Homo sapiens PLPPR4 (Phospholipid phosphatase-related protein type 4)

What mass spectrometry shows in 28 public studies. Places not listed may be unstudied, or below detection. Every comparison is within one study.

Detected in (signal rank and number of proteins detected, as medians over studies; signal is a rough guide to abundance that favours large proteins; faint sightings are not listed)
  hippocampal graft (Homo sapiens with Mus musculus)  rank 1200 of 7600 (1 study)
  CA1 region of hippocampus  rank 1000 of 5300 (1 study)
  iPSC-derived cortical neurons  rank 1200 of 4600 (1 study)
  D283 Med cells  rank 1700 of 9600 (1 study)
  hippocampus  rank 1400 of 4100 (4 studies, 900 to 2000)
  cerebral cortex  rank 2200 of 5600 (3 studies, 1200 to 3900)
  entorhinal cortex  rank 2400 of 4800 (1 study)
  perirhinal cortex  rank 2400 of 4900 (1 study)
  medulloblastoma  rank 3200 of 8200 (1 study)
  medulloblastoma tumor  rank 3200 of 8300 (1 study)
  iPSC-derived dopaminergic neurons  rank 3500 of 8800 (1 study)
  dentate gyrus  rank 2800 of 4900 (1 study)
  prefrontal cortex  rank 4000 of 8500 (1 study)
  temporal cortex  rank 3300 of 4800 (2 studies, 2900 to 3600)

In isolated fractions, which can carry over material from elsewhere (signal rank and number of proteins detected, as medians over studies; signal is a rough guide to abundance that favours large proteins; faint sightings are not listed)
  hippocampus, extracellular vesicles  rank 240 of 870 (1 study)
  hippocampus, lysis buffer extract  rank 970 of 4300 (1 study)

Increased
  10-week cortical organoids differentiated from human induced pluripotent stem cells vs human induced pluripotent stem cells (UCLiOO017-A-1 line); cortical organoids (IDMA medium) vs undifferentiated iPSCs: quantified only in IDMA organoid (n=3)
  10-week cortical organoids differentiated from human induced pluripotent stem cells vs human induced pluripotent stem cells (UCLiOO017-A-1 line); cortical organoids (BrainPhys medium) vs undifferentiated iPSCs: quantified only in BrainPhys organoid (n=3)
  human hiPSC-derived Ngn2-induced neurons vs human hiPSCs; Ngn2-induced neurons (18 days) vs hiPSCs: 110x (n=2)
  human iPSC-derived cells carrying doxycycline-inducible NGN2, cultured feeder-free; day 14 of neuronal induction vs undifferentiated iPSCs: quantified only in Day 14 neurons (n=3)
  human KOLF2.1J iPSCs differentiated into neurons in culture; day 14 of neuronal differentiation vs undifferentiated iPSCs: quantified only in day 14 (n=5)
  human KOLF2.1J iPSCs differentiated into neurons in culture; day 21 of neuronal differentiation vs undifferentiated iPSCs: quantified only in day 21 (n=5)
  human KOLF2.1J iPSCs differentiated into neurons in culture; day 28 of neuronal differentiation vs undifferentiated iPSCs: quantified only in day 28 (n=5)
  human SH-SY5Y neuroblastoma cells; retinoic acid in 10% FBS for 6 days vs undifferentiated: 1.6x (n=3)
  human SH-SY5Y neuroblastoma cells; retinoic acid then retinoic acid plus TPA in 3% FBS for 6 days vs undifferentiated: 1.6x (n=3)
  intact dorsal forebrain-enriched telencephalic organoids grown from human H9 embryonic stem cells; day 90 vs day 60: 1.9x (n=3)
  human U251 glioblastoma cells under continuous temozolomide treatment; temozolomide for 6 days vs untreated: quantified only in Day 6 (n=5)
  human U251 glioblastoma cells under continuous temozolomide treatment; temozolomide for 10 days vs untreated: quantified only in Day 10 (n=5)

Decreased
  human induced pluripotent stem cells 201B7 vs human dermal fibroblasts HDF1388 in culture; iPSC 201B7 vs parental dermal fibroblasts: quantified only in Fibroblasts (n=3)
  laser-microdissected grey matter of temporal cortex from human post-mortem brain; semantic dementia vs non-demented controls: 1.6x (n=22)

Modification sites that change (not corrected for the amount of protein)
  S385 phosphorylation (Q7Z2D5): human hepatocellular carcinoma cells, phosphopeptide-enriched; glucagon vs vehicle: 1.8x lower (n=4)
  S403 phosphorylation (Q7Z2D5): human D425 medulloblastoma cells; bFGF (50 ng/ml, 5 min) vs PBS, both with DMSO pretreatment: 1.5x higher (n=3)
  S403 phosphorylation (Q7Z2D5): human D425 medulloblastoma cells; bFGF (50 ng/ml, 5 min) vs PBS, both with Prostetin pretreatment: 1.4x higher (n=3)
  S461 phosphorylation (Q7Z2D5): human cardiac myocytes (HCM) in culture; 10% serum (10 min) vs untreated: 6.6x lower (n=4)
  S461 phosphorylation (Q7Z2D5): human hepatocellular carcinoma cells, phosphopeptide-enriched; glucagon vs vehicle: 11x higher (n=4)
  S461 phosphorylation (Q7Z2D5): human SH-SY5Y neuroblastoma cells, serum-starved for 4 h; 1Ins analog (10 nM, 15 min) vs unstimulated: 1.7x lower (n=6)
  S606 phosphorylation (Q7Z2D5): human cardiac myocytes (HCM) in culture; 10% serum (10 min) vs untreated: 2x lower (n=4)
  T416 phosphorylation (Q7Z2D5): human D425 medulloblastoma cells; Prostetin (250 nM, 1 h) vs DMSO, both stimulated with bFGF: 1.4x lower (n=3)